**Parp2, Poly [ADP-ribose] polymerase 2 in Mus musculus**

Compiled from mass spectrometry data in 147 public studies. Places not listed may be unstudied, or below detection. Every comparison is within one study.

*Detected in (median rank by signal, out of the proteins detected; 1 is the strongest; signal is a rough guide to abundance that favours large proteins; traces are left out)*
MH22a cells; no. 1400 of 6300 (1 study)
pluripotent stem cells; no. 1600 of 7000 (1 study)
B cells; no. 1800 of 6800 (2 studies, 1500 to 2200)
blood progenitor cells; no. 2200 of 8300 (1 study)
bone marrow pro/pre-B cells; no. 1600 of 4200 (1 study)
retinal progenitor cells; no. 1700 of 4700 (1 study)
spermatocytes; no. 2100 of 7000 (1 study)
gastruloids; no. 2000 of 5000 (1 study)
immortalized macrophages; no. 2100 of 4900 (1 study)
activated splenocytes; no. 2200 of 5000 (1 study)
posterior presomitic mesoderm; no. 2700 of 7400 (1 study)
embryonic stem cells; no. 2300 of 5000 (19 studies, middle half 2100 to 2700)
pancreatic epithelial cells; no. 2400 of 5400 (1 study)
spermatogonia; no. 2800 of 7300 (1 study)
lymph node T cells; no. 2800 of 7000 (1 study)
ML-1 cells; no. 2800 of 7000 (1 study)
round spermatids; no. 2900 of 7000 (1 study)
spleen B cells; no. 2700 of 5900 (2 studies, 2300 to 3000)
bone marrow inflammatory monocytes; no. 2800 of 6700 (1 study)
anterior presomitic mesoderm; no. 3000 of 7500 (1 study)
activated CD4+ T cells; no. 2500 of 4800 (1 study)
immortalized bone marrow-derived macrophages; no. 2700 of 5700 (2 studies, 2200 to 3200)
IMG microglial cells; no. 3200 of 7700 (2 studies, 3000 to 3400)
activated B cells; no. 3200 of 7800 (2 studies, 2900 to 3400)
retina; no. 3100 of 7300 (1 study)
pre-B cells; no. 2000 of 3100 (1 study)
BMA3.1A7 cells; no. 2700 of 5500 (1 study)
testis; no. 3600 of 9600 (2 studies, 1300 to 5900)
microglia; no. 3100 of 7200 (2 studies, 2400 to 3800)
neuroblastoma tumor; no. 3400 of 8200 (2 studies, 2300 to 4500)
CD8+ T cells; no. 3100 of 6800 (10 studies, middle half 2700 to 3600)
somites; no. 3300 of 7500 (1 study)
Th2 cells; no. 3200 of 7200 (2 studies, 2900 to 3600)
γδT17 cells; no. 3000 of 6100 (1 study)
T cells; no. 3200 of 6800 (2 studies, 2900 to 3500)
CD4+ T cells; no. 3300 of 7100 (7 studies, 2400 to 4400)
AML cells; no. 3000 of 5600 (1 study)
BV-2 cells; no. 3400 of 7100 (2 studies, 2400 to 4300)
marginal zone B cells; no. 2800 of 4900 (1 study)
splenic marginal zone B cells; no. 2800 of 4900 (1 study)
Ba/F3 cells; no. 3000 of 5300 (2 studies, 2300 to 3700)
cytotoxic T cells; no. 3300 of 6600 (5 studies, 2700 to 3600)
bone marrow monocytes; no. 2600 of 4100 (1 study)
bone marrow-derived macrophages; no. 3600 of 7800 (1 study)
lineage-negative bone marrow cells; no. 2700 of 4000 (1 study)
E0771 cells; no. 3300 of 6000 (1 study)
preCFU-E bone marrow progenitors; no. 2800 of 4400 (1 study)
J774A.1 cells; no. 3300 of 5900 (1 study)
embryonic fibroblasts; no. 3600 of 6800 (5 studies, 1100 to 4100)
bone marrow; no. 3800 of 7600 (2 studies, 2700 to 5000)
RAW264.7 cells; no. 3500 of 6200 (1 study)
mast cells; no. 3600 of 6600 (1 study)
liver-recruited macrophages; no. 3100 of 4600 (1 study)
MutuDC cells; no. 3600 of 6400 (1 study)
mIMCD3 cells; no. 3400 of 5500 (1 study)
naive CD8+ T cells; no. 3100 of 4700 (2 studies, 2800 to 3500)
embryo; no. 3500 of 5700 (1 study)
CGR8 cells; no. 3600 of 6000 (1 study)
Hoxb8 progenitor cells; no. 3200 of 4800 (1 study)
ovary; no. 4200 of 7900 (1 study)
thymus; no. 4200 of 7900 (2 studies, 4000 to 4400)
peritoneal macrophages; no. 3900 of 6800 (1 study)
head; no. 3600 of 5800 (1 study)
hematopoietic progenitor cells; no. 3900 of 6600 (1 study)
B16-F10 cells; no. 4100 of 7400 (1 study)
spinal cord macrophages; no. 4400 of 8400 (1 study)
LLC cells; no. 3600 of 5500 (1 study)
C2C12 cells; no. 4100 of 7200 (1 study)
Th17 cells; no. 3800 of 6000 (1 study)
jejunum; no. 4300 of 7600 (2 studies, 3700 to 5000)
spinal cord neural stem cells; no. 3700 of 5400 (1 study)
kidney; no. 4300 of 7400 (2 studies, 4000 to 4600)
cardiac outflow tract; no. 4300 of 6200 (1 study)
hepatoma cells; no. 5000 of 8600 (1 study)
lung fibroblasts; no. 4700 of 7100 (1 study)
spleen; no. 5100 of 8100 (7 studies, 3100 to 6000)
embryo head; no. 5000 of 7400 (1 study)
glomeruli; no. 6000 of 9700 (1 study)
colon; no. 5900 of 8800 (1 study)

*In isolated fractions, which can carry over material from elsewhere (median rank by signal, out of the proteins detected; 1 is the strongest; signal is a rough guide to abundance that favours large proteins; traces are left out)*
embryonic stem cells, mitotic chromosomes; no. 260 of 3100 (1 study)
pluripotent stem cells, chromatin; no. 790 of 5600 (1 study)
embryonic fibroblasts, chromatin gradient fraction 4; no. 470 of 1900 (1 study)
embryonic stem cells, chromatin; no. 750 of 3900 (4 studies, 550 to 800)
epiblast stem cells, chromatin; no. 960 of 4000 (1 study)
early differentiated embryonic stem cells, chromatin; no. 990 of 4200 (1 study)
embryonic stem cells, nucleus; no. 1400 of 6700 (1 study)
bone marrow, cytoplasm; no. 2300 of 8000 (1 study)

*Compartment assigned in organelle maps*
nuclear pore complex/nuclear; primary neurons
nucleus; liver
nuclear chromatin; E14TG2a cells
chromatin; E14TG2a cells

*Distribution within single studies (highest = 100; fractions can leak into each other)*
microglia 100, BV-2 cells 26, cultured microglia 9
bone marrow 100, spleen 92, stomach 21, large intestine 16, down to brain 11
fractions of neural stem cells: nucleus 100, cytosol 66, whole 44

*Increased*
immortalized mouse embryonic fibroblasts | Clpp knockout plus Lonp1 knockdown vs control | 1.6× (n=3)
mouse E14Tg2a embryonic stem cells | serum/LIF steady state vs 2iL ground state | 1.7× (n=3)
mouse E14Tg2a embryonic stem cells | CHIR99021 only (PD0325901 withdrawn) for 3 days vs 2iL | 2× (n=3)
liver of male C57BL/6 mice | CCl4 vs olive oil control | 1.3× (n=3)
allograft tumors of mouse melanoma cells grown in C57BL/6 mice | Ndufs4 knockout vs non-targeting control | 1.3× (n=4)

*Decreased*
primary B cells from mouse lymph nodes | activated vs naive | 1.9× (n=3)
CD19+ B cells sorted from lymph nodes of adult C57BL/6 mice | LPS and IL-4 (24 h) vs naive | 1.6× (n=3)
B cells purified from lymph nodes of adult C57BL/6 mice | anti-CD40 (40 h) vs naive | 1.6× (n=3)
B cells purified from lymph nodes of adult C57BL/6 mice | anti-IgM (40 h) vs naive | 1.6× (n=3)
B cells purified from lymph nodes of adult C57BL/6 mice | anti-IgM + anti-CD40 (40 h) vs naive | 1.6× (n=3)
B cells purified from lymph nodes of adult C57BL/6 mice | anti-IgM + anti-CD40 + IL-4 (40 h) vs naive | 1.5× (n=3)
single pre-implantation mouse embryos | mTOR inhibitor (5 days) vs normal E4.5 | quantified only in E4.5 normal (n=4)
cytoplasmic fraction of bone marrow cells from INR leukemic mice co-cultured with bone marrow endothelial cells | Compound 27 Elovl1 inhibitor (5 days) vs vehicle | 2.1× (n=3)
EpCAM+ colonic epithelial cells sorted from distal colon of C57BL/6 mice | C. rodentium-attached vs non-attached cells, wild-type infection at 6 dpi | 1.7× (n=3)
immortalized mouse embryonic fibroblasts | Lonp1 siRNA knockdown (48 h) vs non-targeting siRNA | quantified only in control (n=3)
mouse EPP2 pancreatic cancer cells with doxycycline-induced Cas9 | 50 nM rapamycin (40 h) vs DMSO in Ctu1 knockout cells | 1.7× (n=5)
mouse EPP2 pancreatic cancer cells with doxycycline-induced Cas9 | 50 nM rapamycin (40 h) vs DMSO in Elp3 knockout cells | 1.5× (n=5)
mouse embryonic stem cell-derived gastruloids | 48 h vs 0 h | 1.7× (n=3)
mini-gut organoids grown from mouse Lgr5+ intestinal stem cells in Matrigel | differentiated enterocyte-like state (Wnt inhibition with IWP-2) vs crypt-like state (Wnt stimulation with CHIR99021) | 2.4× (n=3)
mini-gut organoids grown in Matrigel from mouse Lgr5+ intestinal stem cells | differentiated (Wnt inhibition, IWP-2) vs crypt-like (Wnt stimulation, CHIR99021) | 2.4× (n=3)
J774.2 mouse macrophage cells | Mycobacterium tuberculosis infection (MOI 5, 24 h) vs uninfected | 2× (n=3)
quiescent primary lung fibroblasts from mice, grown to confluence in culture | 450 mOsm/l medium vs 350 mOsm/l control, both at 37 °C | 1.3× (n=2)
cultured primary mouse mast cells | IL-4 vs untreated | 1.6× (n=4)
cultured primary mouse mast cells | IgE and IL-4 vs untreated | 2× (n=4)
cultured primary mouse mast cells | IL-4 and IL-33 vs untreated | 1.8× (n=4)
cultured primary mouse mast cells | IgE, IL-4 and IL-33 vs untreated | 2.4× (n=4)
RAW264.7-Dox-Cas9 mouse macrophage cells with Cas9 induced by doxycycline | LPS vs untreated, in ROSA control knockout cells | 1.6× (n=3)
back skin of adult mice | imiquimod with vehicle gel vs vehicle gel only | 2.1× (n=6)

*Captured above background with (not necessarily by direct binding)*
anti-HA pull-downs from mouse B3 pre-B cells | HA-IKZF1 wild-type pull-down vs control cells pull-down | 18× (n=3)
affinity pull-downs from cultured mouse cells | FUS pull-down vs control pull-down | quantified only in FUS bait (n=4)
anti-GFP pull-downs from nuclear extracts of mouse E14 embryonic stem cells | Mta2-GFP pull-down vs untagged control pull-down | quantified only in Mta2 bait (n=3, technical repeats)
anti-GFP pull-downs from nuclear extracts of mouse E14 embryonic stem cells | Mta2-GFP pull-down vs untagged control pull-down, both after Mbd3 deletion | quantified only in Mta2 bait Mbd3 deleted (n=3, technical repeats)
mitotic lysate pellet of metaphase-arrested mouse E14Tg2a embryonic stem cells | flow-sorted mitotic chromosomes vs mitotic lysate pellet | 5.2× (n=3)
anti-GFP pull-downs from mouse fibroblasts expressing EGFP-tagged bait | EGFP-Fis1 pull-down vs EGFP-OMP25 pull-down | 3.6× (n=3)
nucleic acid affinity pull-downs from lysates of mouse RAW 264.7 macrophages | double-stranded ISD vs single-stranded ISD DNA | 11× (n=4)
nucleic acid affinity pull-downs from lysates of mouse RAW 264.7 macrophages | RNA:ISD hybrid vs single-stranded ISD DNA | 4.3× (n=4)

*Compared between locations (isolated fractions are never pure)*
mouse neural stem cells | nucleus vs whole cell input | 2.2× higher (n=4)

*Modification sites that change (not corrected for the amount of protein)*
S32 phosphorylation (O88554): mouse Ba/F3 pro-B cells expressing JAK2 V617F | Ybx1 shRNA knockdown vs non-targeting shRNA | 1.9× lower (n=4)
S32 phosphorylation (O88554): ULK1/ULK2 double knockout mouse embryonic fibroblasts | HBSS starvation (1 h) vs fed DMEM, in ULK1-re-expressing cells | 2.3× higher (n=5)